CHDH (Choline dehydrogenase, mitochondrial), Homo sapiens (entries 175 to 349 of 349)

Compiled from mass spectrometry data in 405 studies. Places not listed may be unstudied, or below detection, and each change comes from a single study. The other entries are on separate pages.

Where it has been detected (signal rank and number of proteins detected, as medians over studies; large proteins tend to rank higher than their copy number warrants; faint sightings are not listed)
* induced pluripotent stem cells; no. 4000 of 7900 (4 studies, 1500 to 4900)
* SNU-C5 cells (Homo sapiens with Escherichia coli); no. 4300 of 9100 (1 study)
* medulloblastoma tumor; no. 4100 of 8300 (1 study)
* hippocampal graft (Homo sapiens with Mus musculus); no. 4000 of 7600 (1 study)
* A549 cells (Homo sapiens with Influenza A virus); no. 4400 of 8800 (2 studies, 4300 to 4400)
* BT-20 cells; no. 4200 of 8100 (1 study)
* SNU-C5 cells; no. 4200 of 8000 (1 study)
* T47D cells; no. 3900 of 6900 (1 study)
* renal proximal tubular epithelial cells (Homo sapiens with BK polyomavirus); no. 4100 of 7500 (1 study)
* renal proximal tubular epithelial cells; no. 4100 of 7500 (1 study)
* tumor; no. 3700 of 6200 (1 study)
* KYSE-270 cells; no. 4300 of 8300 (1 study)
* SU.86.86 cells; no. 4400 of 7900 (1 study)
* HAP1 cells; no. 4200 of 7200 (5 studies, 3100 to 5200)
* HEK293T cells; no. 4200 of 7200 (16 studies, middle half 3700 to 4900)
* SH-SY5Y cells; no. 4700 of 8700 (1 study)
* HEK293 cells; no. 4300 of 7100 (12 studies, middle half 3700 to 4900)
* ARPE-19 cells; no. 4700 of 8300 (1 study)
* proximal tubular epithelial cells; no. 4100 of 6400 (1 study)
* iPSC-derived cardiomyocytes; no. 4200 of 6500 (3 studies, 4000 to 5100)
* 2-cell embryo; no. 4100 of 6100 (1 study)
* K562 cells; no. 4300 of 6700 (2 studies, 3800 to 4800)
* embryonic stem cells; no. 5100 of 9300 (2 studies, 4500 to 5600)
* germinal vesicle oocytes; no. 4100 of 6000 (1 study)
* A549 cells (Homo sapiens with Simian adenovirus Y25 with Severe acute respiratory syndrome coronavirus 2); no. 4200 of 6400 (1 study)
* Flp-In T-REx 293 cells; no. 4800 of 8300 (1 study)
* A549-hACE2 cells; no. 4400 of 6700 (1 study)
* A549-hACE2 cells (Homo sapiens with Severe acute respiratory syndrome coronavirus 2); no. 4400 of 6700 (1 study)
* differentiated neural progenitor cells; no. 4100 of 5900 (1 study)
* myocardium; no. 4200 of 6000 (1 study)
* MDA-MB-468 cells; no. 5700 of 11000 (1 study)
* cervical squamous cell carcinoma cells; no. 4400 of 6300 (1 study)
* HCT116 cells; no. 5100 of 8700 (5 studies, 4400 to 6100)
* urothelial cells (Homo sapiens with BK polyomavirus); no. 4900 of 7500 (1 study)
* NCI-H1975 cells; no. 5000 of 7900 (1 study)
* DLD-1 cells; no. 5600 of 9300 (2 studies, 4400 to 6700)
* hESC-derived organoids; no. 4900 of 7200 (1 study)
* KCNR cells; no. 5400 of 8700 (1 study)
* OVCAR-3 cells; no. 5400 of 8700 (2 studies, 4500 to 6300)
* MAST109 cells; no. 5400 of 8700 (1 study)
* NCI-H929 cells; no. 5400 of 8500 (1 study)
* urothelial cells; no. 5100 of 7500 (1 study)
* induced neurons; no. 5100 of 7600 (1 study)
* SK-MEL-28 cells; no. 6200 of 11000 (1 study)
* U2OS cells; no. 5500 of 8000 (1 study)
* embryoid bodies; no. 6000 of 9500 (1 study)
* foreskin fibroblasts; no. 5800 of 9000 (1 study)
* Mast97 cells; no. 5900 of 8700 (1 study)
* 1321N1 cells; no. 6600 of 11000 (1 study)
* T-REx-293 cells; no. 6100 of 8900 (1 study)

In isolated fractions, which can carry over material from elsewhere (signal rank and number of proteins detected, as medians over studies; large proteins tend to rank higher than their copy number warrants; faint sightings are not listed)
* cerebral cortex, sarkosyl-insoluble fraction; no. 46 of 1800 (1 study)
* kidney tubulointerstitium, extracellular matrix-enriched fraction; no. 160 of 1500 (1 study)
* brain, sarkosyl-insoluble fraction; no. 210 of 2500 (1 study)
* retinal pigment epithelium, mitochondria-enriched fraction; no. 370 of 4100 (1 study)
* cerebral cortex, insoluble fraction; no. 220 of 1200 (1 study)
* substantia nigra, synaptosomes; no. 240 of 1100 (1 study)
* kidney tubulointerstitium, cellular fraction; no. 380 of 2000 (1 study)
* liver, low-speed pellet; no. 580 of 3600 (1 study)
* liver, microsomes; no. 700 of 3800 (1 study)
* PC-3 cells, extracellular vesicles; no. 720 of 3600 (1 study)
* K562 cells, mitochondria; no. 720 of 3100 (1 study)
* glomerulus, cellular fraction; no. 680 of 2300 (1 study)
* cerebral cortex, synaptoneurosomes; no. 1100 of 5400 (1 study)
* HEK293 cells, mitochondria; no. 1100 of 4500 (2 studies, 540 to 1600)
* spinal cord, synaptoneurosomes; no. 1300 of 5500 (1 study)
* angular gyrus, sarkosyl-insoluble fraction; no. 1700 of 7500 (1 study)

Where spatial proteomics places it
* mitochondrial membrane; HCC827 cells, MCF7 cells, NCI-H322 cells, U251 cells
* mitochondrion; NCI-H1975 cells, NCI-H727 cells, Flp-In 293 cells, HEK293 cells

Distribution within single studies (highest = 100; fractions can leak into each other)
* prostate cancer cell lines 100, endometrium cancer cell lines 35, large intestine cancer cell lines 30, liver cancer cell lines 26, down to thyroid cancer cells 5
* HCC1187 cells 100, HCC1569 cells 99, HCC70 cells 73, MCF7 cells 67, down to SK-BR-3 cells 45
* HCC2157 cells 100, HCC1599 cells 81, MDA-MB-453 cells 60, HCC1937 cells 45, down to MDA-MB-231 cells 28
* HT-29 cells 100, RKO cells 73, induced pluripotent stem cells 29
* TT cells 100, COR-L24 cells 33, KYSE-270 cells 24, SU.86.86 cells 22
* HepG2 cells 100, HuH-6 cells 69, Hep3B cells 33, HuH-1 cells 24, down to HLF cells 1
* PANC-1 cells 100, HPAC cells 33, MIA PaCa-2 cells 19
* HepG2 cells 100, Huh-6 cells 69, Hep3B cells 33, HuH-1 cells 24, down to HLF cells 1
* fractions of HEK293T cells: microsomes 100, whole 38, SEC61b-positive ER membrane vesicles 34

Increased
* 22Rv1 prostate cancer cells vs benign RWPE-1 cells, both in MEM [human 22Rv1 prostate cancer cells vs human RWPE-1 benign prostate epithelial cells]: 14x (n=3)
* EBV infection (14 days) vs uninfected [primary B cells isolated from human peripheral blood and cultured]: 2.3x (n=3)
* EBV infection (28 days) vs uninfected [primary B cells isolated from human peripheral blood and cultured]: 6.9x (n=3)
* ulipristal acetate (12 weeks) vs before treatment [laser-capture microdissected lobular epithelium and peri-lobular stroma from breast tissue of premenopausal women]: 1.8x (n=4)
* gefitinib-resistant HCC827/GR vs parental HCC827 [human HCC827 lung adenocarcinoma cells]: 3.9x (n=3)
* hypoxia (1% O2, 1 week) vs normoxia (21% O2) [human HEK293 wild-type cells]: 1.6x (n=3)
* 14 days on 2D polystyrene vs day 0 [CD34-positive hematopoietic stem cells from mobilized peripheral blood of healthy donors, expanded in vitro]: 5.5x (n=4)
* 14 days on 3D PDMS scaffolds vs day 0 [CD34-positive hematopoietic stem cells from mobilized peripheral blood of healthy donors, expanded in vitro]: 3.3x (n=4)
* induced hepatocytes vs iPSCs, both control [induced hepatocytes differentiated from human iPSCs in culture vs human induced pluripotent stem cells]: 15x (n=5)
* day 60 vs day 5 of maturation, wild type [human iPSC-derived cardiomyocytes]: 8x (n=3)
* day 60 vs day 5 of maturation, cTnC D65A mutant [human iPSC-derived cardiomyocytes]: 5.3x (n=3)
* day 11 of differentiation vs day 0 iPSCs [human Ff-I01 iPSCs differentiated into hepatocyte-like cells in 2D culture]: 2x (n=3)
* day 13 of differentiation vs day 0 iPSCs [human Ff-I01 iPSCs differentiated into hepatocyte-like cells in 2D culture]: 3.5x (n=3)
* day 17 of differentiation vs day 0 iPSCs [human Ff-I01 iPSCs differentiated into hepatocyte-like cells in 2D culture]: 9.5x (n=2)
* day 21 of differentiation vs day 0 iPSCs [human Ff-I01 iPSCs differentiated into hepatocyte-like cells in 2D culture]: 7.6x (n=3)
* apical-out suspension culture vs Matrigel culture, both in differentiation medium for 6 days [human jejunal enteroids derived from adult stem cells]: 1.6x (n=4)
* erdafitinib-resistant vs parental [human JMSU1 bladder cancer cells]: 1.6x (n=3)
* LNCaP prostate cancer cells vs benign RWPE-1 cells, both in MEM [human LNCaP prostate cancer cells vs human RWPE-1 benign prostate epithelial cells]: 9.4x (n=3)
* EZH2 inhibitor vs DMSO [human OCI-Ly18 diffuse large B cell lymphoma cells]: 1.8x (n=4)
* DOT1L inhibitor plus EZH2 inhibitor vs DMSO [human OCI-Ly18 diffuse large B cell lymphoma cells]: 2.7x (n=4)
* RMC-7977 (168 h) vs DMSO [human PANC-1 pancreatic cancer cells]: 2x (n=3)
* day 59 duct-like organoids vs day 13 pancreatic progenitors [pancreatic cells differentiated in vitro from human embryonic stem cell line HUES8]: 1.4x (n=3)
* day 8 vs day 0 of neuronal induction, 2D culture [human ReNcell neural stem cells differentiated into neurons]: 1.6x (n=2)
* day 18 vs day 0 of neuronal induction, 2D culture [human ReNcell neural stem cells differentiated into neurons]: 2.7x (n=2)
* day 3 vs day 0 of neuronal induction, 3D culture [human ReNcell neural stem cells differentiated into neurons]: 2.8x (n=2)
* day 8 vs day 0 of neuronal induction, 3D culture [human ReNcell neural stem cells differentiated into neurons]: 3.6x (n=2)
* day 18 vs day 0 of neuronal induction, 3D culture [human ReNcell neural stem cells differentiated into neurons]: 3.2x (n=2)
* differentiated vs undifferentiated, wild type [human SH-SY5Y neuroblastoma cells]: quantified only in Diff WT (n=3)
* differentiation for 10 days vs undifferentiated, wild type [human SH-SY5Y neuroblastoma cells]: 1.7x (n=3)
* oxaliplatin vs untreated, both with OGT knockdown [human SW620 colorectal cancer cells]: 6.4x (n=3)
* SW620 vs SW480 cells [human SW620 colorectal adenocarcinoma cells vs human SW480 colorectal adenocarcinoma cells]: 1.9x (n=3)
* semantic dementia vs non-demented controls [laser-microdissected grey matter of temporal cortex from human post-mortem brain]: 2.4x (n=22)
* early-onset Alzheimer's disease vs age-matched cognitively unimpaired younger controls [post-mortem middle temporal lobe grey matter from human donors]: 1.6x (n=11)

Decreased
* PeS-9 (4 µM, 48 h) vs DMSO vehicle [human 22Rv1 prostate cancer cells]: 3.4x (n=3)
* adrenocortical tumour vs normal adrenal tissue [adrenal gland tissue from children]: 3.4x (n=32)
* LPS (24 h) vs untreated [differentiated polarized monolayers of human ARPE-19 cells]: 1.3x (n=3)
* 3D culture vs 2D culture [human C3A hepatocellular carcinoma cells]: 1.7x (n=3)
* colorectal cancer vs adenoma [colorectal carcinoma tissue vs colorectal adenoma tissue]: 2.3x (n=30)
* covalent PIN1 inhibitor CL41 vs DMSO [cultured human cells]: 1.4x (n=2)
* cysteine vs untreated [human cultured cells]: 1.7x (n=3)
* embryoid bodies vs iPSCs [embryoid bodies differentiated from human hi12 iPSCs vs human hi12 induced pluripotent stem cells]: 1.5x (n=3)
* neoplastic parenchyma vs histologically healthy acinar parenchyma [microdissected parenchymal regions of pancreas from pancreatic ductal adenocarcinoma patients]: 1.7x (n=9)
* invasive carcinoma vs FOXJ1-negative epithelium [laser-microdissected epithelial cells from human fallopian tube lesions and high-grade serous carcinoma]: 2.3x (n=6)
* non-peripartum cardiomyopathy vs healthy donors [left ventricular myocardium of adult women]: 2x (n=4)
* GTPBP8 knockout vs wild type [mitochondria isolated from human HEK293 cells]: 2x (n=3)
* chronic heat stress 39 °C for 1 day vs 37 °C, wild type [human HEK293T cells]: 3.6x (n=3)
* chronic heat stress 39 °C for 4 days vs 37 °C, wild type [human HEK293T cells]: 2.8x (n=3)
* chronic heat stress 39 °C for 1 day vs 37 °C, Hsp90α knockout [human HEK293T cells]: 3.2x (n=3)
* chronic heat stress 39 °C for 4 days vs 37 °C, Hsp90α knockout [human HEK293T cells]: 3.8x (n=3); this study has 2 more such comparisons
* PNPLA3-I148M vs wild-type PNPLA3 [human Hep3B hepatoma cells with endogenous PNPLA3 (HiBiT-tagged)]: 1.4x (n=8)
* PNPLA3-I148M vs wild-type PNPLA3, both treated with oleic acid for 16 h [human Hep3B hepatoma cells with endogenous PNPLA3 (HiBiT-tagged)]: 1.3x (n=8)
* 10 µM tebufenpyrad vs DMSO control, 24 h [differentiated human HepaRG liver cells]: 2.2x (n=3)
* HNF4A DNA-binding domain deletion vs wild type, at day 9 [hepatic progenitor cells (day 9 of differentiation) derived from human embryonic stem cells]: quantified only in Day 9 WT (n=4)
* HNF4A DNA-binding domain deletion vs wild type, at day 16 [immature hepatocytes (day 16 of differentiation) derived from human embryonic stem cells]: quantified only in Day 16 WT (n=4)
* SARS-CoV infection (24 h) vs mock [human Huh7 hepatoma cells]: 1.3x (n=3)
* SARS-CoV infection (48 h) vs mock [human Huh7 hepatoma cells]: 1.5x (n=3)
* ulcer edge vs paired non-involved tissue [ileal biopsies from patients with Crohn's disease]: 1.9x (n=8)
* day 4 vs day 0 of neuronal differentiation [H9 human embryonic stem cells differentiating into induced neurons by NGN2 induction]: 1.6x (n=2)
* day 6 vs day 0 of neuronal differentiation [H9 human embryonic stem cells differentiating into induced neurons by NGN2 induction]: 2.6x (n=2)
* day 8 vs day 0 of neuronal differentiation [H9 human embryonic stem cells differentiating into induced neurons by NGN2 induction]: 2.9x (n=2)
* day 10 vs day 0 of neuronal differentiation [H9 human embryonic stem cells differentiating into induced neurons by NGN2 induction]: 4.5x (n=2)
* day 12 vs day 0 of neuronal differentiation [H9 human embryonic stem cells differentiating into induced neurons by NGN2 induction]: 5.1x (n=2)
* iPSC 201B7 vs parental dermal fibroblasts [human induced pluripotent stem cells 201B7 vs human dermal fibroblasts HDF1388 in culture]: 3x (n=3)
* Crohn's disease vs healthy control [intestinal biopsies (ileum or colon) from newly diagnosed, treatment-naive patients and healthy controls]: 3.2x (n=67)
* day 3 of neuronal differentiation vs undifferentiated iPSCs [human KOLF2.1J iPSCs differentiated into neurons in culture]: 2.2x (n=5)
* day 7 of neuronal differentiation vs undifferentiated iPSCs [human KOLF2.1J iPSCs differentiated into neurons in culture]: 2.8x (n=5)
* day 10 of neuronal differentiation vs undifferentiated iPSCs [human KOLF2.1J iPSCs differentiated into neurons in culture]: 4.4x (n=5)
* day 14 of neuronal differentiation vs undifferentiated iPSCs [human KOLF2.1J iPSCs differentiated into neurons in culture]: 6.7x (n=5); this study has 2 more such comparisons
* day 4 of differentiation vs day 0 iPSCs [human Ff-I01 iPSCs differentiated into hepatocyte-like cells in 2D culture]: 1.8x (n=2)
* chromophobe renal cell carcinoma tumour vs adjacent healthy kidney tissue [adjacent non-tumour kidney tissue from patients with chromophobe renal cell carcinoma]: 38x (n=10)
* hepatocellular carcinoma tumor vs matched adjacent non-tumor tissue [liver tissue of hepatocellular carcinoma patients]: 2.2x (n=8)
* lymphocyte-rich hepatocellular carcinoma vs adjacent normal tissue [formalin-fixed paraffin-embedded liver tissue from patients with hepatocellular carcinoma]: 1.7x (n=13)
* compound T (48 h) vs DMSO [human LNCaP cells]: 1.6x (n=3)
* lung tumor vs normal tumor-adjacent tissue [lung tissue of non-small cell lung cancer patients]: 1.8x (n=25)
* squamous cell carcinoma vs adenocarcinoma [early-stage non-small cell lung cancer tumours]: 1.6x (n=32)
* large cell carcinoma vs adenocarcinoma [early-stage non-small cell lung cancer tumours]: 1.5x (n=22)
* M1 polarization (LPS + IFN-gamma) vs M2 polarization (IL-4 + IL-13) [in vitro polarized macrophages derived from blood monocytes of healthy donors]: quantified only in M2 macrophages (n=3)
* pancreatic ductal adenocarcinoma vs normal [formalin-fixed paraffin-embedded pancreas tissue from people]: 9.2x (n=9)
* 500 nM brequinar (7 days) vs DMSO [human PaTu-8902 pancreatic cancer cells]: 1.7x (n=3)
* 5 uM brequinar (7 days) vs DMSO [human PaTu-8902 pancreatic cancer cells]: 1.5x (n=3)
* 12 h after enzymatic dissociation vs undissociated monolayer [human induced pluripotent stem cell-derived retinal pigment epithelium monolayers]: 1.4x (n=3)
* 48 h after enzymatic dissociation vs undissociated monolayer [human induced pluripotent stem cell-derived retinal pigment epithelium monolayers]: 1.8x (n=3)
* HFrEF without right ventricular dysfunction vs non-failing donor hearts [right ventricular myocardium of human hearts]: 1.8x (n=10)

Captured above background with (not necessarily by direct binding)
* x-alk-IAA probe with UV vs DMSO vehicle [neutravidin pull-downs of clicked probe-labeled proteins from human epithelial cancer cells]: quantified only in x-alk-IAA UV (n=4)
* x-alk-IAA probe with UV vs without UV [neutravidin pull-downs of clicked probe-labeled proteins from human epithelial cancer cells]: 3.6x (n=4)
* x-alk-TA probe with UV vs without UV [neutravidin pull-downs of clicked probe-labeled proteins from human epithelial cancer cells]: quantified only in x-alk-TA UV (n=4)
* anti-SSBP1 antibody vs control IgG [antibody-guided proximity-labeling pull-downs from human HEK293T cells]: 5.4x (n=3)
* AFG3L2-His pull-down vs cells without His-tagged bait [anti-His pull-downs from human HEK293T Flp-In T-REx cells after DSP cross-linking and digitonin lysis]: 4.1x (n=4)
* AFG3L2 E408Q-His pull-down vs cells without His-tagged bait [anti-His pull-downs from human HEK293T Flp-In T-REx cells after DSP cross-linking and digitonin lysis]: 2.9x (n=4)

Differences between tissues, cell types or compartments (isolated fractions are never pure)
* membrane/organelle fraction vs cytosol, resting cells [Homo sapiens CD4+ T cells]: 6.1x higher (n=3)
* isolated cerebral vessels vs bulk cortical tissue [cortical brain tissue of healthy adult humans]: 5x lower (n=4)
* FOXJ1-positive vs FOXJ1-negative epithelium [laser-microdissected epithelial cells from human fallopian tube lesions and high-grade serous carcinoma]: 3.1x lower (n=25)
* foreskin fibroblasts vs H9 embryonic stem cells [Homo sapiens]: 1.7x lower (n=3)
* microsomes vs cell lysate [human HEK293T cells expressing cleavable epitope-tagged SEC61b]: 2.5x higher (n=3)
* hepatic stellate cells vs hepatocytes [Homo sapiens]: quantified only in Hepatocytes (n=3)
* HT-29 cells vs iPSCs [Homo sapiens]: 3.5x higher (n=3)
* liver sinusoidal endothelial cells vs hepatocytes [Homo sapiens]: quantified only in Hepatocytes (n=3)
* RKO cells vs iPSCs [Homo sapiens]: 2.5x higher (n=3)